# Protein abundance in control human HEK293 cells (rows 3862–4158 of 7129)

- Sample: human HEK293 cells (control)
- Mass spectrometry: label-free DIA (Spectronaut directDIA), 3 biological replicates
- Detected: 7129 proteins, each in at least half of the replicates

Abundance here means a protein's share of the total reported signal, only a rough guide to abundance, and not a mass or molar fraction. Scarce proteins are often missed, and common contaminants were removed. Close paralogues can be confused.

3862. TARS3 Threonine--tRNA ligase 2, cytoplasmic [A2RTX5]  23 ppm
3863. RAC3 Ras-related C3 botulinum toxin substrate 3 [P60763]  23 ppm
3864. CASP7 Caspase-7 [P55210]  23 ppm
3865. NUDCD1 NudC domain-containing protein 1 [Q96RS6]  23 ppm
3866. GM2A Ganglioside GM2 activator [P17900]  23 ppm
3867. BEND3 BEN domain-containing protein 3 [Q5T5X7]  23 ppm
3868. PLAA Phospholipase A-2-activating protein [Q9Y263]  23 ppm
3869. HOXA10 Homeobox protein Hox-A10 [P31260]  23 ppm
3870. SLC4A1AP Kanadaptin [Q9BWU0]  23 ppm
3871. DCP2 m7GpppN-mRNA hydrolase [Q8IU60]  23 ppm
3872. RBMS2 RNA-binding motif, single-stranded-interacting protein 2 [Q15434]  23 ppm, found in 2 of 3
3873. UFSP2 Ufm1-specific protease 2 [Q9NUQ7]  23 ppm
3874. NEK9 Serine/threonine-protein kinase Nek9 [Q8TD19]  23 ppm
3875. INTS4 Integrator complex subunit 4 [Q96HW7]  23 ppm
3876. TRMT1L tRNA (guanine(27)-N(2))-dimethyltransferase [Q7Z2T5]  23 ppm
3877. ORC4 Origin recognition complex subunit 4 [O43929]  23 ppm
3878. CENPH Centromere protein H [Q9H3R5]  23 ppm
3879. SAAL1 Protein SAAL1 [Q96ER3]  23 ppm
3880. SHOC2 Leucine-rich repeat protein SHOC-2 [Q9UQ13]  23 ppm
3881. RAB34 Ras-related protein Rab-34 [Q9BZG1]  23 ppm
3882. PRMT3 Protein arginine N-methyltransferase 3 [O60678]  23 ppm
3883. TOM1 Target of Myb1 membrane trafficking protein [O60784]  23 ppm
3884. DNAJC21 DnaJ homolog subfamily C member 21 [Q5F1R6]  23 ppm
3885. NHERF2 Na(+)/H(+) exchange regulatory cofactor NHE-RF2 [Q15599]  23 ppm
3886. DCAF8 DDB1- and CUL4-associated factor 8 [Q5TAQ9]  23 ppm
3887. PCGF6 Polycomb group RING finger protein 6 [Q9BYE7]  23 ppm
3888. TBC1D24 TBC1 domain family member 24 [Q9ULP9]  23 ppm
3889. CHTF18 Chromosome transmission fidelity protein 18 homolog [Q8WVB6]  23 ppm
3890. PRKCA Protein kinase C alpha type [P17252]  23 ppm
3891. URI1 Unconventional prefoldin RPB5 interactor 1 [O94763]  23 ppm
3892. LMCD1 LIM and cysteine-rich domains protein 1 [Q9NZU5]  23 ppm
3893. INTS7 Integrator complex subunit 7 [Q9NVH2]  23 ppm
3894. MPHOSPH6 M-phase phosphoprotein 6 [Q99547]  23 ppm
3895. MUL1 Mitochondrial ubiquitin ligase activator of NFKB 1 [Q969V5]  23 ppm
3896. ATP6V1E2 V-type proton ATPase subunit E 2 [Q96A05]  23 ppm
3897. BTAF1 TATA-binding protein-associated factor 172 [O14981]  23 ppm
3898. METTL13 eEF1A lysine and N-terminal methyltransferase [Q8N6R0]  23 ppm
3899. EMB Embigin [Q6PCB8]  23 ppm
3900. CASZ1 Zinc finger protein castor homolog 1 [Q86V15]  23 ppm
3901. USP24 Ubiquitin carboxyl-terminal hydrolase 24 [Q9UPU5]  23 ppm
3902. HIRIP3 HIRA-interacting protein 3 [Q9BW71]  23 ppm
3903. OTUD6B Deubiquitinase OTUD6B [Q8N6M0]  23 ppm
3904. ZNRD2 Protein ZNRD2 [O60232]  23 ppm
3905. LYRM4 LYR motif-containing protein 4 [Q9HD34]  23 ppm
3906. CWC27 Spliceosome-associated protein CWC27 homolog [Q6UX04]  23 ppm
3907. CERS1 Ceramide synthase 1 [P27544]  23 ppm
3908. MRPS17 Small ribosomal subunit protein uS17m [Q9Y2R5]  23 ppm
3909. SLC30A9 Proton-coupled zinc antiporter SLC30A9, mitochondrial [Q6PML9]  23 ppm
3910. HNRNPLL Heterogeneous nuclear ribonucleoprotein L-like [Q8WVV9]  23 ppm
3911. B4GALT7 Beta-1,4-galactosyltransferase 7 [Q9UBV7]  23 ppm
3912. STK39 STE20/SPS1-related proline-alanine-rich protein kinase [Q9UEW8]  23 ppm
3913. TIMM8A Mitochondrial import inner membrane translocase subunit Tim8 A [O60220]  23 ppm
3914. WAC WW domain-containing adapter protein with coiled-coil [Q9BTA9]  23 ppm
3915. TK1 Thymidine kinase, cytosolic [P04183]  23 ppm
3916. ATL3 Atlastin-3 [Q6DD88]  23 ppm
3917. SRGAP2 SLIT-ROBO Rho GTPase-activating protein 2 [O75044]  23 ppm
3918. PHF23 PHD finger protein 23 [Q9BUL5]  23 ppm
3919. PITHD1 PITH domain-containing protein 1 [Q9GZP4]  23 ppm
3920. SLC25A17 Peroxisomal membrane protein PMP34 [O43808]  23 ppm
3921. NSD1 Histone-lysine N-methyltransferase, H3 lysine-36 specific [Q96L73]  23 ppm
3922. FZD2 Frizzled-2 [Q14332]  22 ppm
3923. GAN Gigaxonin [Q9H2C0]  22 ppm
3924. PIP4K2C Phosphatidylinositol 5-phosphate 4-kinase type-2 gamma [Q8TBX8]  22 ppm
3925. TIMM29 Mitochondrial import inner membrane translocase subunit Tim29 [Q9BSF4]  22 ppm
3926. GHDC GH3 domain-containing protein [Q8N2G8]  22 ppm
3927. ANKRD17 Ankyrin repeat domain-containing protein 17 [O75179]  22 ppm
3928. ARSA Arylsulfatase A [P15289]  22 ppm
3929. BORCS5 BLOC-1-related complex subunit 5 [Q969J3]  22 ppm
3930. ESS2 Splicing factor ESS-2 homolog [Q96DF8]  22 ppm
3931. RTN4IP1 NAD(P)H oxidoreductase RTN4IP1, mitochondrial [Q8WWV3]  22 ppm
3932. GPT2 Alanine aminotransferase 2 [Q8TD30]  22 ppm
3933. INTS2 Integrator complex subunit 2 [Q9H0H0]  22 ppm
3934. MZT2B Mitotic-spindle organizing protein 2B [Q6NZ67]  22 ppm
3935. CSRP2 Cysteine and glycine-rich protein 2 [Q16527]  22 ppm
3936. FN3KRP Ketosamine-3-kinase [Q9HA64]  22 ppm
3937. USP48 Ubiquitin carboxyl-terminal hydrolase 48 [Q86UV5]  22 ppm
3938. MAN2A1 Alpha-mannosidase 2 [Q16706]  22 ppm
3939. NSD2 Histone-lysine N-methyltransferase NSD2 [O96028]  22 ppm
3940. TELO2 Telomere length regulation protein TEL2 homolog [Q9Y4R8]  22 ppm
3941. TYSND1 Peroxisomal leader peptide-processing protease [Q2T9J0]  22 ppm
3942. TFB2M Dimethyladenosine transferase 2, mitochondrial [Q9H5Q4]  22 ppm
3943. ACSL4 Long-chain-fatty-acid--CoA ligase 4 [O60488]  22 ppm
3944. RAB32 Ras-related protein Rab-32 [Q13637]  22 ppm
3945. LDAH Lipid droplet-associated hydrolase [Q9H6V9]  22 ppm
3946. KIFC1 Kinesin-like protein KIFC1 [Q9BW19]  22 ppm
3947. AKT2 RAC-beta serine/threonine-protein kinase [P31751]  22 ppm
3948. COMMD10 COMM domain-containing protein 10 [Q9Y6G5]  22 ppm
3949. EPB41L5 Band 4.1-like protein 5 [Q9HCM4]  22 ppm
3950. DMAC2 Distal membrane-arm assembly complex protein 2 [Q9NW81]  22 ppm
3951. NRBP1 Nuclear receptor-binding protein [Q9UHY1]  22 ppm
3952. C6orf120 UPF0669 protein C6orf120 [Q7Z4R8]  22 ppm
3953. MLF2 Myeloid leukemia factor 2 [Q15773]  22 ppm
3954. BLOC1S1 Biogenesis of lysosome-related organelles complex 1 subunit 1 [P78537]  22 ppm
3955. ITGA4 Integrin alpha-4 [P13612]  22 ppm
3956. NACC1 Nucleus accumbens-associated protein 1 [Q96RE7]  22 ppm
3957. GJA1 Gap junction alpha-1 protein [P17302]  22 ppm
3958. SHPK Sedoheptulokinase [Q9UHJ6]  22 ppm
3959. POLR3D DNA-directed RNA polymerase III subunit RPC4 [P05423]  22 ppm
3960. MRPS18C Small ribosomal subunit protein bS18m [Q9Y3D5]  22 ppm
3961. SPAG7 Sperm-associated antigen 7 [O75391]  22 ppm
3962. TOM1L2 TOM1-like protein 2 [Q6ZVM7]  22 ppm
3963. VPS33B Vacuolar protein sorting-associated protein 33B [Q9H267]  22 ppm
3964. CDCA7L Cell division cycle-associated 7-like protein [Q96GN5]  22 ppm
3965. DCPS m7GpppX diphosphatase [Q96C86]  22 ppm
3966. GINS1 DNA replication complex GINS protein PSF1 [Q14691]  22 ppm
3967. CDIPT CDP-diacylglycerol--inositol 3-phosphatidyltransferase [O14735]  22 ppm
3968. DROSHA Ribonuclease 3 [Q9NRR4]  22 ppm
3969. VPS53 Vacuolar protein sorting-associated protein 53 homolog [Q5VIR6]  22 ppm
3970. NDUFV3 NADH dehydrogenase [ubiquinone] flavoprotein 3, mitochondrial [P56181]  22 ppm
3971. POMGNT1 Protein O-linked-mannose beta-1,2-N-acetylglucosaminyltransferase 1 [Q8WZA1]  22 ppm
3972. SERINC1 Serine incorporator 1 [Q9NRX5]  22 ppm
3973. RARS2 Probable arginine--tRNA ligase, mitochondrial [Q5T160]  22 ppm
3974. BAG4 BAG family molecular chaperone regulator 4 [O95429]  22 ppm
3975. JPH1 Junctophilin-1 [Q9HDC5]  22 ppm
3976. CDCA2 Cell division cycle-associated protein 2 [Q69YH5]  22 ppm
3977. ACTR10 Actin-related protein 10 [Q9NZ32]  22 ppm
3978. PINX1 PIN2/TERF1-interacting telomerase inhibitor 1 [Q96BK5]  22 ppm
3979. FAM20B Glycosaminoglycan xylosylkinase [O75063]  22 ppm
3980. DDX55 ATP-dependent RNA helicase DDX55 [Q8NHQ9]  22 ppm
3981. DAXX Death domain-associated protein 6 [Q9UER7]  22 ppm
3982. MTMR1 Phosphatidylinositol-3-phosphate phosphatase MTMR1 [Q13613]  22 ppm
3983. KLHL15 Kelch-like protein 15 [Q96M94]  22 ppm
3984. UBXN6 UBX domain-containing protein 6 [Q9BZV1]  22 ppm
3985. CALCOCO2 Calcium-binding and coiled-coil domain-containing protein 2 [Q13137]  22 ppm
3986. NBAS NBAS subunit of NRZ tethering complex [A2RRP1]  22 ppm
3987. MED10 Mediator of RNA polymerase II transcription subunit 10 [Q9BTT4]  22 ppm
3988. ATXN7L3B Ataxin-7-like protein 3B [Q96GX2]  22 ppm, found in 2 of 3
3989. DPP9 Dipeptidyl peptidase 9 [Q86TI2]  22 ppm
3990. FCGRT IgG receptor FcRn large subunit p51 [P55899]  22 ppm
3991. BOD1 Biorientation of chromosomes in cell division protein 1 [Q96IK1]  22 ppm
3992. CHCHD5 Coiled-coil-helix-coiled-coil-helix domain-containing protein 5 [Q9BSY4]  22 ppm
3993. ABHD16A Phosphatidylserine lipase ABHD16A [O95870]  22 ppm
3994. LRRFIP2 Leucine-rich repeat flightless-interacting protein 2 [Q9Y608]  22 ppm
3995. TTF2 Transcription termination factor 2 [Q9UNY4]  22 ppm
3996. KNSTRN Small kinetochore-associated protein [Q9Y448]  22 ppm
3997. NSMCE2 E3 SUMO-protein ligase NSE2 [Q96MF7]  22 ppm
3998. RNF213 E3 ubiquitin-protein ligase RNF213 [Q63HN8]  22 ppm
3999. SDR39U1 Epimerase family protein SDR39U1 [Q9NRG7]  22 ppm
4000. BABAM2 BRISC and BRCA1-A complex member 2 [Q9NXR7]  22 ppm
4001. DGCR8 Microprocessor complex subunit DGCR8 [Q8WYQ5]  21 ppm
4002. GGA3 ADP-ribosylation factor-binding protein GGA3 [Q9NZ52]  21 ppm
4003. SNIP1 Smad nuclear-interacting protein 1 [Q8TAD8]  21 ppm
4004. SPAST Spastin [Q9UBP0]  21 ppm
4005. IFIT5 Interferon-induced protein with tetratricopeptide repeats 5 [Q13325]  21 ppm
4006. MPDZ Multiple PDZ domain protein [O75970]  21 ppm
4007. EIF4EBP1 Eukaryotic translation initiation factor 4E-binding protein 1 [Q13541]  21 ppm
4008. SLC16A2 Monocarboxylate transporter 8 [P36021]  21 ppm
4009. ENOPH1 Enolase-phosphatase E1 [Q9UHY7]  21 ppm
4010. CDC45 Cell division control protein 45 homolog [O75419]  21 ppm
4011. NUDT3 Diphosphoinositol polyphosphate phosphohydrolase 1 [O95989]  21 ppm
4012. FAM32A Protein FAM32A [Q9Y421]  21 ppm
4013. ZC3H7B Zinc finger CCCH domain-containing protein 7B [Q9UGR2]  21 ppm
4014. BET1 BET1 homolog [O15155]  21 ppm
4015. TMEM263 Transmembrane protein 263 [Q8WUH6]  21 ppm
4016. GGT1 Glutathione hydrolase 1 proenzyme [P19440]  21 ppm
4017. CMSS1 Protein CMSS1 [Q9BQ75]  21 ppm
4018. ARPC1B Actin-related protein 2/3 complex subunit 1B [O15143]  21 ppm
4019. PUS7 Pseudouridylate synthase 7 homolog [Q96PZ0]  21 ppm
4020. POP4 Ribonuclease P protein subunit p29 [O95707]  21 ppm
4021. RIMOC1 RAB7A-interacting MON1-CCZ1 complex subunit 1 [A6NDU8]  21 ppm
4022. FRAS1 Extracellular matrix organizing protein FRAS1 [Q86XX4]  21 ppm
4023. GPSM1 G-protein-signaling modulator 1 [Q86YR5]  21 ppm
4024. MINDY3 Ubiquitin carboxyl-terminal hydrolase MINDY-3 [Q9H8M7]  21 ppm
4025. KIDINS220 Kinase D-interacting substrate of 220 kDa [Q9ULH0]  21 ppm
4026. MSL1 Male-specific lethal 1 homolog [Q68DK7]  21 ppm
4027. AKAP13 A-kinase anchor protein 13 [Q12802]  21 ppm
4028. SDHAF4 Succinate dehydrogenase assembly factor 4, mitochondrial [Q5VUM1]  21 ppm
4029. EIF2D Eukaryotic translation initiation factor 2D [P41214]  21 ppm
4030. GGT7 Glutathione hydrolase 7 [Q9UJ14]  21 ppm
4031. CTPS2 CTP synthase 2 [Q9NRF8]  21 ppm
4032. MIB1 E3 ubiquitin-protein ligase MIB1 [Q86YT6]  21 ppm
4033. GNG4 Guanine nucleotide-binding protein G(I)/G(S)/G(O) subunit gamma-4 [P50150]  21 ppm
4034. TOR1B Torsin-1B [O14657]  21 ppm
4035. UBIAD1 UbiA prenyltransferase domain-containing protein 1 [Q9Y5Z9]  21 ppm, found in 2 of 3
4036. SEC24B Protein transport protein Sec24B [O95487]  21 ppm
4037. GRK6 G protein-coupled receptor kinase 6 [P43250]  21 ppm
4038. PEX19 Peroxisomal biogenesis factor 19 [P40855]  21 ppm
4039. CHMP3 Charged multivesicular body protein 3 [Q9Y3E7]  21 ppm
4040. SELENON Selenoprotein N [Q9NZV5]  21 ppm
4041. STX5 Syntaxin-5 [Q13190]  21 ppm
4042. PHF2 Lysine-specific demethylase PHF2 [O75151]  21 ppm
4043. KMT2A Histone-lysine N-methyltransferase 2A [Q03164]  21 ppm
4044. INO80E INO80 complex subunit E [Q8NBZ0]  21 ppm
4045. UAP1L1 UDP-N-acetylhexosamine pyrophosphorylase-like protein 1 [Q3KQV9]  21 ppm
4046. POLA2 DNA polymerase alpha subunit B [Q14181]  21 ppm
4047. NT5C3B 7-methylguanosine phosphate-specific 5'-nucleotidase [Q969T7]  21 ppm
4048. TMEM231 Transmembrane protein 231 [Q9H6L2]  21 ppm
4049. OSBPL11 Oxysterol-binding protein-related protein 11 [Q9BXB4]  21 ppm
4050. BRMS1L Breast cancer metastasis-suppressor 1-like protein [Q5PSV4]  21 ppm
4051. OVCA2 Esterase OVCA2 [Q8WZ82]  21 ppm
4052. IPO8 Importin-8 [O15397]  21 ppm
4053. ARMCX3 Armadillo repeat-containing X-linked protein 3 [Q9UH62]  21 ppm
4054. STK4 Serine/threonine-protein kinase 4 [Q13043]  21 ppm
4055. PDXK Pyridoxal kinase [O00764]  21 ppm
4056. GOLGA4 Golgin subfamily A member 4 [Q13439]  21 ppm
4057. CIP2A Protein CIP2A [Q8TCG1]  21 ppm
4058. CHMP4C Charged multivesicular body protein 4c [Q96CF2]  21 ppm
4059. SNCA Alpha-synuclein [P37840]  21 ppm
4060. NDUFA6 NADH dehydrogenase [ubiquinone] 1 alpha subcomplex subunit 6 [P56556]  21 ppm
4061. NCEH1 Neutral cholesterol ester hydrolase 1 [Q6PIU2]  21 ppm
4062. CHDH Choline dehydrogenase, mitochondrial [Q8NE62]  21 ppm
4063. ATP11B Phospholipid-transporting ATPase IF [Q9Y2G3]  21 ppm
4064. MORC3 MORC family CW-type zinc finger protein 3 [Q14149]  21 ppm
4065. ETHE1 Persulfide dioxygenase ETHE1, mitochondrial [O95571]  21 ppm
4066. SNX4 Sorting nexin-4 [O95219]  21 ppm
4067. CELF1 CUGBP Elav-like family member 1 [Q92879]  21 ppm
4068. GBE1 1,4-alpha-glucan-branching enzyme [Q04446]  21 ppm
4069. CCDC150 Coiled-coil domain-containing protein 150 [Q8NCX0]  21 ppm, found in 2 of 3
4070. SV2A Synaptic vesicle glycoprotein 2A [Q7L0J3]  21 ppm
4071. GMPPA Mannose-1-phosphate guanylyltransferase regulatory subunit alpha [Q96IJ6]  21 ppm
4072. PSMD5 26S proteasome non-ATPase regulatory subunit 5 [Q16401]  21 ppm
4073. GON7 EKC/KEOPS complex subunit GON7 [Q9BXV9]  21 ppm
4074. RMND5A E3 ubiquitin-protein transferase RMND5A [Q9H871]  21 ppm
4075. CLN5 Bis(monoacylglycero)phosphate synthase CLN5 [O75503]  21 ppm
4076. NFXL1 NF-X1-type zinc finger protein NFXL1 [Q6ZNB6]  21 ppm
4077. CAP2 Adenylyl cyclase-associated protein 2 [P40123]  21 ppm
4078. MLLT11 Protein AF1q [Q13015]  21 ppm
4079. MRPL20 Large ribosomal subunit protein bL20m [Q9BYC9]  21 ppm
4080. BRPF3 Bromodomain and PHD finger-containing protein 3 [Q9ULD4]  21 ppm
4081. TMEM223 Transmembrane protein 223 [A0PJW6]  21 ppm
4082. SIPA1L3 Signal-induced proliferation-associated 1-like protein 3 [O60292]  21 ppm
4083. TAX1BP1 Tax1-binding protein 1 [Q86VP1]  21 ppm
4084. HACD2 Very-long-chain (3R)-3-hydroxyacyl-CoA dehydratase 2 [Q6Y1H2]  21 ppm
4085. WASH3P/WASH2P Putative WAS protein family homolog 3 [C4AMC7]  21 ppm
4086. ARID3B AT-rich interactive domain-containing protein 3B [Q8IVW6]  21 ppm
4087. QDPR Dihydropteridine reductase [P09417]  21 ppm
4088. ULK1 Serine/threonine-protein kinase ULK1 [O75385]  21 ppm
4089. ZCCHC3 Zinc finger CCHC domain-containing protein 3 [Q9NUD5]  21 ppm
4090. MRPL42 Large ribosomal subunit protein mL42 [Q9Y6G3]  20 ppm
4091. AHCYL1 S-adenosylhomocysteine hydrolase-like protein 1 [O43865]  20 ppm
4092. YIPF1 Protein YIPF1 [Q9Y548]  20 ppm
4093. NUSAP1 Nucleolar and spindle-associated protein 1 [Q9BXS6]  20 ppm
4094. IL6ST Interleukin-6 receptor subunit beta [P40189]  20 ppm
4095. ERAP2 Endoplasmic reticulum aminopeptidase 2 [Q6P179]  20 ppm
4096. TMEM259 Membralin [Q4ZIN3]  20 ppm
4097. INIP SOSS complex subunit C [Q9NRY2]  20 ppm
4098. RAP1A Ras-related protein Rap-1A [P62834]  20 ppm
4099. PIK3R2 Phosphatidylinositol 3-kinase regulatory subunit beta [O00459]  20 ppm
4100. SH3BGRL3 SH3 domain-binding glutamic acid-rich-like protein 3 [Q9H299]  20 ppm
4101. SPG7 Mitochondrial inner membrane m-AAA protease component paraplegin [Q9UQ90]  20 ppm
4102. ACTMAP Actin maturation protease [Q5BKX5]  20 ppm
4103. SP1 Transcription factor Sp1 [P08047]  20 ppm
4104. MYADM Myeloid-associated differentiation marker [Q96S97]  20 ppm
4105. GOLGA2 Golgin subfamily A member 2 [Q08379]  20 ppm
4106. IFITM3 Interferon-induced transmembrane protein 3 [Q01628]  20 ppm
4107. CBX4 E3 SUMO-protein ligase CBX4 [O00257]  20 ppm
4108. RANBP6 Ran-binding protein 6 [O60518]  20 ppm
4109. ERBB4 Receptor tyrosine-protein kinase erbB-4 [Q15303]  20 ppm
4110. VPS16 Vacuolar protein sorting-associated protein 16 homolog [Q9H269]  20 ppm
4111. UQCC4 Ubiquinol-cytochrome c reductase complex assembly factor 4 [Q4G0I0]  20 ppm
4112. TRAPPC5 Trafficking protein particle complex subunit 5 [Q8IUR0]  20 ppm
4113. CLCN5 H(+)/Cl(-) exchange transporter 5 [P51795]  20 ppm
4114. ATAD5 ATPase family AAA domain-containing protein 5 [Q96QE3]  20 ppm
4115. BPHL Serine hydrolase BPHL [Q86WA6]  20 ppm
4116. ENPP4 Bis(5'-adenosyl)-triphosphatase ENPP4 [Q9Y6X5]  20 ppm
4117. MGRN1 E3 ubiquitin-protein ligase MGRN1 [O60291]  20 ppm
4118. SNTA1 Alpha-1-syntrophin [Q13424]  20 ppm
4119. STAU2 Double-stranded RNA-binding protein Staufen homolog 2 [Q9NUL3]  20 ppm
4120. NME4 Nucleoside diphosphate kinase, mitochondrial [O00746]  20 ppm
4121. SLC25A36 Solute carrier family 25 member 36 [Q96CQ1]  20 ppm
4122. SUDS3 Sin3 histone deacetylase corepressor complex component SDS3 [Q9H7L9]  20 ppm
4123. RBM23 Probable RNA-binding protein 23 [Q86U06]  20 ppm
4124. CUTC Copper homeostasis protein cutC homolog [Q9NTM9]  20 ppm
4125. EIF3K Eukaryotic translation initiation factor 3 subunit K [Q9UBQ5]  20 ppm
4126. APOL2 Apolipoprotein L2 [Q9BQE5]  20 ppm
4127. CCNYL1 Cyclin-Y-like protein 1 [Q8N7R7]  20 ppm
4128. SLC41A3 Solute carrier family 41 member 3 [Q96GZ6]  20 ppm
4129. ARID4B AT-rich interactive domain-containing protein 4B [Q4LE39]  20 ppm
4130. SIL1 Nucleotide exchange factor SIL1 [Q9H173]  20 ppm
4131. PXN Paxillin [P49023]  20 ppm
4132. ASF1A Histone chaperone ASF1A [Q9Y294]  20 ppm
4133. MACO1 Macoilin [Q8N5G2]  20 ppm
4134. ISG20L2 Interferon-stimulated 20 kDa exonuclease-like 2 [Q9H9L3]  20 ppm
4135. QTRT2 Queuine tRNA-ribosyltransferase accessory subunit 2 [Q9H974]  20 ppm
4136. MTFR1L Mitochondrial fission regulator 1-like [Q9H019]  20 ppm
4137. BCAT1 Branched-chain-amino-acid aminotransferase, cytosolic [P54687]  20 ppm
4138. EIF1 Eukaryotic translation initiation factor 1 [P41567]  20 ppm
4139. CEP55 Centrosomal protein of 55 kDa [Q53EZ4]  20 ppm
4140. HYPK Huntingtin-interacting protein K [Q9NX55]  20 ppm
4141. PIP4K2A Phosphatidylinositol 5-phosphate 4-kinase type-2 alpha [P48426]  20 ppm
4142. SLC25A46 Mitochondrial outer membrane protein SLC25A46 [Q96AG3]  20 ppm
4143. EEF1A2 Elongation factor 1-alpha 2 [Q05639]  20 ppm
4144. OSBPL3 Oxysterol-binding protein-related protein 3 [Q9H4L5]  20 ppm
4145. LPGAT1 Acyl-CoA:lysophosphatidylglycerol acyltransferase 1 [Q92604]  20 ppm
4146. XRCC4 DNA repair protein XRCC4 [Q13426]  20 ppm
4147. SLC39A6 Zinc transporter ZIP6 [Q13433]  20 ppm
4148. SLC25A20 Mitochondrial carnitine/acylcarnitine carrier protein [O43772]  20 ppm
4149. EEFSEC Selenocysteine-specific elongation factor [P57772]  20 ppm
4150. EMC9 ER membrane protein complex subunit 9 [Q9Y3B6]  20 ppm
4151. NAPB Beta-soluble NSF attachment protein [Q9H115]  20 ppm
4152. PDE6D Retinal rod rhodopsin-sensitive cGMP 3',5'-cyclic phosphodiesterase subunit delta [O43924]  20 ppm
4153. BARD1 BRCA1-associated RING domain protein 1 [Q99728]  20 ppm
4154. BROX BRO1 domain-containing protein BROX [Q5VW32]  20 ppm
4155. DACH1 Dachshund homolog 1 [Q9UI36]  20 ppm
4156. GCFC2 Intron Large complex component GCFC2 [P16383]  20 ppm
4157. NPAT Protein NPAT [Q14207]  20 ppm
4158. FTSJ1 tRNA (cytidine(32)/guanosine(34)-2'-O)-methyltransferase [Q9UET6]  20 ppm